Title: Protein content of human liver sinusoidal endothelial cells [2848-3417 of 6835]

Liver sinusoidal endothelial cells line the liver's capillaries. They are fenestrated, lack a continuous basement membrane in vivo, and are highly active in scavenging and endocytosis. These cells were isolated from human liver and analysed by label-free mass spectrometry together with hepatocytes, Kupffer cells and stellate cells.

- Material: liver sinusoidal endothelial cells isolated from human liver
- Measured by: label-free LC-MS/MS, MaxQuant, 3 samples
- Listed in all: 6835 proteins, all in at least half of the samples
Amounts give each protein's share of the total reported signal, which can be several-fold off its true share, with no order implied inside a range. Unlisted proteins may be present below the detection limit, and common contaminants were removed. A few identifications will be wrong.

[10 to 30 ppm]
- AACS [Q86V21]
- AAMP [Q13685]
- AASDHPPT [Q9NRN7]
- ABCB6 [Q9NP58]
- ABCB8 [Q9NUT2]
- ABLIM3 [O94929]
- ABRAXAS2 [Q15018]
- ACAD8 [Q9UKU7]
- ACAP2 [Q15057]
- ACOT2 [P49753]
- ACSF3 [Q4G176]
- ACTR1B [P42025]
- ADI1 [Q9BV57]
- ADNP [Q9H2P0]
- AFG2A [Q8NB90]
- AGAP3 [Q96P47]
- AKAP8 [O43823]
- AKAP9 [Q99996]
- ALAD [P13716]
- ALCAM [Q13740]
- ALDH1A3 [P47895]
- ALG9 [Q9H6U8]
- AMFR [Q9UKV5]
- ANLN [Q9NQW6]
- APOE [P02649]
- ARAF [P10398]
- ARF6 [P62330]
- ARFGAP2 [Q8N6H7]
- ARFGAP3 [Q9NP61]
- ARHGAP31 [Q2M1Z3]
- ARHGAP5 [Q13017]
- ARHGEF10 [O15013]
- ARHGEF12 [Q9NZN5]
- ARHGEF15 [O94989]
- ARID1A [O14497]
- ARL6IP4 [Q66PJ3]
- ARMC1 [Q9NVT9]
- ARMCX1 [Q9P291]
- ARVCF [O00192]
- ASAP1 [Q9ULH1]
- ASCC1 [Q8N9N2]
- ASCC2 [Q9H1I8]
- ASNS [P08243]
- ATAD3B [Q5T9A4]
- ATL2 [Q8NHH9]
- ATM [Q13315]
- ATP11C [Q8NB49]
- ATP5F1D [P30049]
- ATP6V1F [Q16864]
- ATRX [P46100]
- B3GALT6 [Q96L58]
- B3GAT3 [O94766]
- BABAM2 [Q9NXR7]
- BAG2 [O95816]
- BAIAP2 [Q9UQB8]
- BCAS2 [O75934]
- BCCIP [Q9P287]
- BCL2L1 [Q07817]
- BCR [P11274]
- BMP2K [Q9NSY1]
- BOD1 [Q96IK1]
- BOD1L1 [Q8NFC6]
- BRAT1 [Q6PJG6]
- BST1 [Q10588]
- BST2 [Q10589]
- BTAF1 [O14981]
- C11orf98 [E9PRG8]
- CBL [P22681]
- CCDC25 [Q86WR0]
- CCDC88A [Q3V6T2]
- CCN2 [P29279]
- CCNK [O75909]
- CD2BP2 [O95400]
- CD36 [P16671]
- CD46 [P15529]
- CD55 [P08174]
- CDC16 [Q13042]
- CDK11B [P21127]
- CDK2 [P24941]
- CHAMP1 [Q96JM3]
- CHMP3 [Q9Y3E7]
- CHMP6 [Q96FZ7]
- CHPF2 [Q9P2E5]
- CIAO1 [O76071]
- CIAO2B [Q9Y3D0]
- CLASP2 [O75122]
- CLCC1 [Q96S66]
- CLCN3 [P51790]
- CLDN11 [O75508]
- CLEC14A [Q86T13]
- CLPTM1L [Q96KA5]
- CNOT9 [Q92600]
- COASY [Q13057]
- COG3 [Q96JB2]
- COMMD10 [Q9Y6G5]
- COMMD2 [Q86X83]
- COPS7B [Q9H9Q2]
- COX6B1 [P14854]
- CPOX [P36551]
- CREG1 [O75629]
- CRNKL1 [Q9BZJ0]
- CSK [P41240]
- CSTF2T [Q9H0L4]
- CTR9 [Q6PD62]
- CTSS [P25774]
- CYB561D2 [O14569]
- CYBA [P13498]
- CYP27A1 [Q02318]
- CYP2S1 [Q96SQ9]
- CYRIA [Q9H0Q0]
- CZIB [Q9NWV4]
- DAPK3 [O43293]
- DBR1 [Q9UK59]
- DBT [P11182]
- DCK [P27707]
- DDT/DDTL [P30046]
- DDX10 [Q13206]
- DDX20 [Q9UHI6]
- DDX41 [Q9UJV9]
- DDX51 [Q8N8A6]
- DECR2 [Q9NUI1]
- DENND10/DENND10P1 [Q8TCE6]
- DERPC [P0CG12]
- DHRS4 [Q9BTZ2]
- DIDO1 [Q9BTC0]
- DNAJA3 [Q96EY1]
- DNAJB12 [Q9NXW2]
- DNAJC11 [Q9NVH1]
- DNTTIP2 [Q5QJE6]
- DPY30 [Q9C005]
- DRAP1 [Q14919]
- DUSP23 [Q9BVJ7]
- DYNLT1 [P63172]
- ECI1 [P42126]
- EFR3A [Q14156]
- EI24 [O14681]
- ELMO1 [Q92556]
- EMC10 [Q5UCC4]
- EMC4 [Q5J8M3]
- EML2 [O95834]
- EMP1 [P54849]
- EP400 [Q96L91]
- EPG5 [Q9HCE0]
- EPN1 [Q9Y6I3]
- EPPK1 [P58107]
- ERCC2 [P18074]
- ESCO1 [Q5FWF5]
- EXOC6B [Q9Y2D4]
- EXOSC2 [Q13868]
- EXOSC5 [Q9NQT4]
- EXOSC9 [Q06265]
- FAH [P16930]
- FASTKD5 [Q7L8L6]
- FBXO7 [Q9Y3I1]
- FCHO2 [Q0JRZ9]
- FIP1L1 [A0A0B4J203]
- FITM2 [Q8N6M3]
- FLAD1 [Q8NFF5]
- FMNL3 [Q8IVF7]
- FNBP1 [Q96RU3]
- FNTA [P49354]
- FNTB [P49356]
- FRMD4A [Q9P2Q2]
- FYCO1 [Q9BQS8]
- FYTTD1 [Q96QD9]
- GABARAPL2 [P60520]
- GATAD2A [Q86YP4]
- GATAD2B [Q8WXI9]
- GCC2 [Q8IWJ2]
- GET4 [Q7L5D6]
- GGCT [O75223]
- GGT5 [P36269]
- GHITM [Q9H3K2]
- GIMAP1 [Q8WWP7]
- GIT1 [Q9Y2X7]
- GJA1 [P17302]
- GLYR1 [Q49A26]
- GNG10 [P50151]
- GNG2 [P59768]
- GNL2 [Q13823]
- GOLGA5 [Q8TBA6]
- GPR107 [Q5VW38]
- GPR108 [Q9NPR9]
- GRINA [Q7Z429]
- GRIPAP1 [Q4V328]
- GSTT2B/GSTT2 [P0CG30]
- H1-1 [Q02539]
- HAGH [Q16775]
- HBS1L [Q9Y450]
- HCCS [P53701]
- HDAC2 [Q92769]
- HDAC6 [Q9UBN7]
- HDGFL3 [Q9Y3E1]
- HEATR5A [Q86XA9]
- HECW2 [Q9P2P5]
- HERC1 [Q15751]
- HID1 [Q8IV36]
- HLA-B [P01889]
- HLA-DRA [P01903]
- HPS6 [Q86YV9]
- HS1BP3 [Q53T59]
- HSD17B7 [P56937]
- HSPA13 [P48723]
- HTATSF1 [O43719]
- HYAL2 [Q12891]
- IBA57 [Q5T440]
- ICMT [O60725]
- IDH3G [P51553]
- IFIT3 [O14879]
- IFIT5 [Q13325]
- IGF2BP3 [O00425]
- IKBKG [Q9Y6K9]
- ILKAP [Q9H0C8]
- INPPL1 [O15357]
- INTS6 [Q9UL03]
- INTS7 [Q9NVH2]
- IPO8 [O15397]
- IQGAP3 [Q86VI3]
- ISOC1 [Q96CN7]
- ISYNA1 [Q9NPH2]
- ITGB5 [P18084]
- ITPRIP [Q8IWB1]
- JAM3 [Q9BX67]
- JPT2 [Q9H910]
- KANK2 [Q63ZY3]
- KIAA1217 [Q5T5P2]
- KIF13B [Q9NQT8]
- KIF1C [O43896]
- KRAS [P01116]
- KRR1 [Q13601]
- LACTB2 [Q53H82]
- LAMTOR1 [Q6IAA8]
- LAMTOR2 [Q9Y2Q5]
- LANCL2 [Q9NS86]
- LARP4B [Q92615]
- LARS2 [Q15031]
- LEMD3 [Q9Y2U8]
- LGALS7 [P47929]
- LGMN [Q99538]
- LIG3 [P49916]
- LIMCH1 [Q9UPQ0]
- LIMK1 [P53667]
- LLGL1 [Q15334]
- LMO7 [E9PMS6]
- LOX [P28300]
- LOXL2 [Q9Y4K0]
- LRRC32 [Q14392]
- LRRC40 [Q9H9A6]
- LRSAM1 [Q6UWE0]
- LSM4 [Q9Y4Z0]
- LYPLA2 [O95372]
- LZIC [Q8WZA0]
- MAD2L1 [Q13257]
- MAK16 [Q9BXY0]
- MALL [Q13021]
- MAP3K6 [O95382]
- MARK2 [Q7KZI7]
- MARVELD1 [Q9BSK0]
- MBD2 [Q9UBB5]
- MCC [P23508]
- MCCC2 [Q9HCC0]
- MECP2 [P51608]
- MEPCE [Q7L2J0]
- METTL1 [Q9UBP6]
- MGLL [Q99685]
- MIA2 [Q96PC5]
- MICAL2 [O94851]
- MICALL1 [Q8N3F8]
- MIPEP [Q99797]
- MMP1 [P03956]
- MPC1 [Q9Y5U8]
- MPHOSPH10 [O00566]
- MPP1 [Q00013]
- MPZL1 [O95297]
- MRC2 [Q9UBG0]
- MRPL13 [Q9BYD1]
- MRPL18 [Q9H0U6]
- MRPL2 [Q5T653]
- MRPL20 [Q9BYC9]
- MRPL22 [Q9NWU5]
- MRPL9 [Q9BYD2]
- MRPS10 [P82664]
- MRPS18A [Q9NVS2]
- MRPS18B [Q9Y676]
- MRPS31 [Q92665]
- MRPS5 [P82675]
- MT-ATP6 [P00846]
- MT-ND4 [P03905]
- MTA1 [Q13330]
- MTM1 [Q13496]
- MYCBP2 [O75592]
- MYD88 [Q99836]
- MYG1 [Q9HB07]
- NADK2 [Q4G0N4]
- NAXE [Q8NCW5]
- NBEAL2 [Q6ZNJ1]
- NCKIPSD [Q9NZQ3]
- NCOA7 [Q8NI08]
- NDRG3 [Q9UGV2]
- NDUFAF2 [Q8N183]
- NDUFB11 [Q9NX14]
- NDUFB6 [O95139]
- NDUFB8 [O95169]
- NDUFC2/NDUFC2-KCTD14 [O95298]
- NDUFS5 [O43920]
- NDUFV2 [P19404]
- NEB [P20929]
- NEK7 [Q8TDX7]
- NFS1 [Q9Y697]
- NFU1 [Q9UMS0]
- NIBAN1 [Q9BZQ8]
- NIFK [Q9BYG3]
- NIPBL [Q6KC79]
- NIT1 [Q86X76]
- NLE1 [Q9NVX2]
- NMD3 [Q96D46]
- NME3 [Q13232]
- NMI [Q13287]
- NMT2 [O60551]
- NOB1 [Q9ULX3]
- NOL10 [Q9BSC4]
- NOL7 [Q9UMY1]
- NOP14 [P78316]
- NOP16 [Q9Y3C1]
- NOP9 [Q86U38]
- NOTCH1 [P46531]
- NPR1 [P16066]
- NRP1 [O14786]
- NSA2 [O95478]
- NT5C [Q8TCD5]
- NT5C2 [P49902]
- NUCKS1 [Q9H1E3]
- NUDCD2 [Q8WVJ2]
- NUDT9 [Q9BW91]
- NUFIP2 [Q7Z417]
- NUP37 [Q8NFH4]
- NUP54 [Q7Z3B4]
- NUP58 [Q9BVL2]
- OCRL [Q01968]
- ODR4 [Q5SWX8]
- OPLAH [O14841]
- OSBPL9 [Q96SU4]
- OVCA2 [Q8WZ82]
- PAAF1 [Q9BRP4]
- PAF1 [Q8N7H5]
- PALLD [Q8WX93]
- PALMD [Q9NP74]
- PANK4 [Q9NVE7]
- PAPOLA [P51003]
- PARP14 [Q460N5]
- PARVB [Q9HBI1]
- PBK [Q96KB5]
- PCCB [P05166]
- PCID2 [Q5JVF3]
- PCYOX1L [Q8NBM8]
- PCYT1A [P49585]
- PELO [Q9BRX2]
- PEX14 [O75381]
- PEX19/DCAF8 [P40855]
- PGM2L1 [Q6PCE3]
- PGM5 [Q15124]
- PGP [A6NDG6]
- PHF23 [Q9BUL5]
- PIGK [Q92643]
- PIK3C3 [Q8NEB9]
- PITHD1 [Q9GZP4]
- PLA2G4A [P47712]
- PLD1 [Q13393]
- PLEKHO2 [Q8TD55]
- PLPP3 [O14495]
- PMM2 [O15305]
- PMP22 [Q01453]
- POGLUT2 [Q6UW63]
- POLD1 [P28340]
- POLD2 [P49005]
- POLR1A [O95602]
- POLR1B [Q9H9Y6]
- POLR2E [P19388]
- POLRMT [O00411]
- POP1 [Q99575]
- PPIC [P45877]
- PPIL1 [Q9Y3C6]
- PPIL2 [Q13356]
- PPIP5K2 [O43314]
- PPME1 [Q9Y570]
- PPP1R2/PPP1R2B [P41236]
- PPP1R8 [Q12972]
- PPP1R9B [Q96SB3]
- PPP6R2 [O75170]
- PRELP [P51888]
- PRKCA [P17252]
- PRKD2 [Q9BZL6]
- PRKRA [O75569]
- PRP4K [Q13523]
- PRPF38A [Q8NAV1]
- PRPS2 [P11908]
- PRPSAP2 [O60256]
- PRXL2B [Q8TBF2]
- PSEN2 [P49810]
- PSMB10 [P40306]
- PTBP3 [O95758]
- PTRH1 [Q86Y79]
- QSOX2 [Q6ZRP7]
- RAB27B [O00194]
- RAB31 [Q13636]
- RAB3D [O95716]
- RAB4A [P20338]
- RAE1 [P78406]
- RAP1A [P62834]
- RASAL3 [Q86YV0]
- RBM10 [P98175]
- RBM12B [Q8IXT5]
- RBM34 [P42696]
- RBM42 [Q9BTD8]
- RBMS2 [Q15434]
- RETREG2 [Q8NC44]
- RFC2 [P35250]
- RFC5 [P40937]
- RHOB [P62745]
- RHOT2 [Q8IXI1]
- RIF1 [Q5UIP0]
- RIOX1 [Q9H6W3]
- RNF185 [Q96GF1]
- RNF214 [Q8ND24]
- RNF31 [Q96EP0]
- RNF40 [O75150]
- ROBO4 [Q8WZ75]
- RPA2 [P15927]
- RPF1 [Q9H9Y2]
- RPRD1B [Q9NQG5]
- RRM2 [P31350]
- RRM2B [Q7LG56]
- RRP8 [O43159]
- RTCA [O00442]
- S100A4 [P26447]
- SAP30BP [Q9UHR5]
- SCRN1 [Q12765]
- SCYL2 [Q6P3W7]
- SDF2L1 [Q9HCN8]
- SEC14L1 [Q92503]
- SELENOH [Q8IZQ5]
- SELENON [Q9NZV5]
- SELENOO [Q9BVL4]
- SEMA6B [Q9H3T3]
- SEPHS1 [P49903]
- SERPINB8 [P50452]
- SGPL1 [O95470]
- SH3BP4 [Q9P0V3]
- SH3PXD2B [A1X283]
- SHC1 [P29353]
- SHPK [Q9UHJ6]
- SHROOM4 [Q9ULL8]
- SIAE [Q9HAT2]
- SLC12A4 [Q9UP95]
- SLC12A7 [Q9Y666]
- SLC25A4 [P12235]
- SLC2A6 [Q9UGQ3]
- SLC30A5 [Q8TAD4]
- SLC38A7 [Q9NVC3]
- SLC44A1 [Q8WWI5]
- SLC4A1AP [Q9BWU0]
- SLC52A2/SLC52A1 [Q9HAB3]
- SLC7A5 [Q01650]
- SLFN11 [Q7Z7L1]
- SMARCC1 [Q92922]
- SMG1 [Q96Q15]
- SMNDC1 [O75940]
- SMURF2 [Q9HAU4]
- SNAPIN [O95295]
- SNCA [P37840]
- SNRPG/SNRPGP15 [P62308]
- SNX27 [Q96L92]
- SPATS2 [Q86XZ4]
- SPG21 [Q9NZD8]
- SRGAP2 [O75044]
- STAG2 [Q8N3U4]
- STAM2 [O75886]
- STAT5A [P42229]
- STK11IP [Q8N1F8]
- STX5 [Q13190]
- STXBP5 [Q5T5C0]
- SULT1A1 [P50225]
- SUPV3L1 [Q8IYB8]
- SYAP1 [Q96A49]
- SYVN1 [Q86TM6]
- SZRD1 [Q7Z422]
- TACC1 [O75410]
- TAOK2 [Q9UL54]
- TBC1D10B [Q4KMP7]
- TBC1D5 [Q92609]
- TBK1 [Q9UHD2]
- TCAF2 [A6NFQ2]
- TFPI2 [P48307]
- TGFB1I1 [O43294]
- THOC3 [Q96J01]
- THOC5 [Q13769]
- THUMPD1 [Q9NXG2]
- TIMM23/TIMM23B [O14925]
- TIMM29 [Q9BSF4]
- TIMM8B [Q9Y5J9]
- TKFC [Q3LXA3]
- TLR4 [O00206]
- TM4SF18 [Q96CE8]
- TMEM245 [Q9H330]
- TMEM87A [Q8NBN3]
- TNS3 [Q68CZ2]
- TOLLIP [Q9H0E2]
- TOM1 [O60784]
- TRAPPC4 [Q9Y296]
- TRAPPC5 [Q8IUR0]
- TRAPPC8 [Q9Y2L5]
- TRIM16/TRIM16L [O95361]
- TRIM21 [P19474]
- TRIM65 [Q6PJ69]
- TRIP10 [Q15642]
- TRMT1L [Q7Z2T5]
- TSNAX [Q99598]
- TSPAN14 [Q8NG11]
- TSPAN15 [O95858]
- TSPAN3 [O60637]
- TSR1 [Q2NL82]
- TTC1 [Q99614]
- TTYH3 [Q9C0H2]
- TUBB2A [Q13885]
- TXNRD2 [Q9NNW7]
- TYMS [P04818]
- UBE2E3/UBE2E2/UBE2E1 [Q969T4]
- UBE2K [P61086]
- UBE2R2 [Q712K3]
- UBE2V2 [Q15819]
- UBE4B [O95155]
- UBL5 [Q9BZL1]
- UBLCP1 [Q8WVY7]
- UBR1 [Q8IWV7]
- UBXN6 [Q9BZV1]
- UCHL3 [P15374]
- UCK2 [Q9BZX2]
- UFSP2 [Q9NUQ7]
- UHRF1 [Q96T88]
- UPF2 [Q9HAU5]
- USP47 [Q96K76]
- USP8 [P40818]
- UTP6 [Q9NYH9]
- VAMP8 [Q9BV40]
- VBP1 [P61758]
- VIRMA [Q69YN4]
- VKORC1L1 [Q8N0U8]
- VPS25 [Q9BRG1]
- VPS26B [Q4G0F5]
- VPS26C [O14972]
- VPS36 [Q86VN1]
- VPS39 [Q96JC1]
- VPS50 [Q96JG6]
- VPS53 [Q5VIR6]
- VPS8 [Q8N3P4]
- WDR13 [Q9H1Z4]
- WDR33 [Q9C0J8]
- WDR48 [Q8TAF3]
- WDR6 [Q9NNW5]
- WWTR1 [Q9GZV5]
- XRCC1 [P18887]
- XXYLT1 [Q8NBI6]
- YIPF3 [Q9GZM5]
- YME1L1 [Q96TA2]
- YTHDF3 [Q7Z739]
- YY1 [P25490]
- ZC3H11A [O75152]
- ZC3H4 [Q9UPT8]
- ZC3HC1 [Q86WB0]
- ZWILCH [Q9H900]